**Hmg20b SWI/SNF-related matrix-associated actin-dependent regulator of chromatin subfamily E member 1-related, Mus musculus [Q9Z104]**

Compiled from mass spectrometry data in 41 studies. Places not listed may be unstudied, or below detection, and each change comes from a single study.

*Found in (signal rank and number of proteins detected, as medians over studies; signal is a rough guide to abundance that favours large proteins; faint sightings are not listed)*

  bone marrow inflammatory monocytes | rank 2800 of 6700 (1 study)
  microglia | rank 3400 of 6100 (2 studies, 3200 to 3700)
  posterior presomitic mesoderm | rank 3800 of 7400 (1 study)
  B cells | rank 3900 of 7500 (1 study)
  anterior presomitic mesoderm | rank 4000 of 7500 (1 study)
  embryonic stem cells | rank 4000 of 7200 (5 studies, 3200 to 5000)
  glomerulus | rank 3700 of 6300 (1 study)
  hepatoma cells | rank 4400 of 8600 (1 study)
  somites | rank 4100 of 7500 (1 study)
  embryo head | rank 4200 of 7400 (1 study)
  spinal cord stem cell cultures | rank 4500 of 7700 (1 study)
  blood progenitor cells | rank 4700 of 8300 (1 study)
  ovary | rank 4700 of 7900 (1 study)
  colon epithelial cells | rank 4400 of 6800 (1 study)
  embryonic fibroblasts | rank 4700 of 7700 (3 studies, 4500 to 5800)
  spleen | rank 4700 of 7600 (2 studies, 4200 to 5200)
  Th2 cells | rank 4700 of 7200 (1 study)
  pluripotent stem cells | rank 4600 of 7000 (1 study)
  lung | rank 4500 of 6600 (1 study)
  Neuro-2a cells | rank 4700 of 7200 (2 studies, 4300 to 5200)
  CD4+ T cells | rank 5200 of 7500 (2 studies, 5100 to 5300)
  fibroblasts | rank 5500 of 7900 (1 study)

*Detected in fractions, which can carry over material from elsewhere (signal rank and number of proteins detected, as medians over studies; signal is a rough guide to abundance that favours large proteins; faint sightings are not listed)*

  embryonic stem cells, chromatin | rank 2300 of 7900 (1 study)

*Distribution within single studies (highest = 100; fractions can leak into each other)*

  microglia 100, BV-2 cells 6, cultured microglia 4
  fractions of neural stem cells: nucleus 100, whole 43, cytosol 28

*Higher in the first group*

  B cells purified from lymph nodes of adult C57BL/6 mice; anti-IgM + IL-4 (40 h) vs naive: quantified only in IgM + IL-4 (n=3)
  mouse embryonic fibroblasts and early iPSC colonies during reprogramming with Yamanaka factors; day 3 vs day 0 of reprogramming, wild-type: 1.7× (n=3)
  mouse embryonic fibroblasts and early iPSC colonies during reprogramming with Yamanaka factors; day 3 vs day 0 of reprogramming, CYLD-deficient: 1.5× (n=3)
  immortalized mouse embryonic fibroblasts; Clpp knockout vs control, both with non-targeting siRNA: quantified only in CLPP KO (n=3)
  immortalized mouse embryonic fibroblasts; Lonp1 siRNA knockdown (48 h) vs non-targeting siRNA: quantified only in LONP1 KD (n=3)
  immortalized mouse embryonic fibroblasts; Clpp knockout plus Lonp1 knockdown vs control: quantified only in CLPP KO + LONP1 KD (n=3)
  epiblast-like cells differentiated for 48 h from mouse J1 embryonic stem cells vs naive mouse J1 embryonic stem cells cultured in 2i/LIF; epiblast-like cells (48 h differentiation) vs naive embryonic stem cells, both wild type: 1.7× (n=3)

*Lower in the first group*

  primary hepatocytes isolated from liver of adult male C57BL/6NTac mice and 2D-cultured vs liver of adult male C57BL/6NTac mice; 24 h 2D culture of primary hepatocytes vs whole liver: quantified only in Liver (n=8)
  sorted male germ cells from mouse testis; zygotene vs leptotene spermatocytes: quantified only in Leptotene (n=3)
  spleen of C57BL/6J mice; 4 weeks vs 1 week of age: 1.8× (n=10)

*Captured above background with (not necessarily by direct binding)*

  anti-FLAG pull-downs from mouse embryonic fibroblasts; HDAC1-FLAG pull-down vs control pull-down: quantified only in HDAC1-FLAG (n=4)
  mitotic lysate pellet of metaphase-arrested mouse E14Tg2a embryonic stem cells; flow-sorted mitotic chromosomes vs mitotic lysate pellet: 6.6× (n=3)
  anti-FLAG pull-downs from Hdac1/2 double-knockout mouse embryonic stem cells; wild-type HDAC1-Flag pull-down vs no-rescue control pull-down: quantified only in HDAC1 WT (n=4)

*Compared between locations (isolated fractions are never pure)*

  mouse neural stem cells; nucleus vs whole cell input: 2.2× higher (n=4)
  mouse neural stem cells; nucleus vs cytosol: 3.5× higher (n=4)